== Rattus norvegicus Itgbl1 (Integrin beta-like protein 1) ==

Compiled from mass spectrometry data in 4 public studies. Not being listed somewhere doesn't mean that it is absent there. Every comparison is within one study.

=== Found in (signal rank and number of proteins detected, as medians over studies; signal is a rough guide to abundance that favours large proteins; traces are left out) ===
- cerebrospinal fluid; rank 320 of 730 (2 studies, 230 to 420)
- bone marrow mesenchymal stromal cells; rank 3700 of 7300 (1 study)

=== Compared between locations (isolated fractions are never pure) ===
- defect callus with scaffold vs contralateral bone, diabetic rats, 21 days — femoral bone tissue of rats — 1.5x higher (n=4)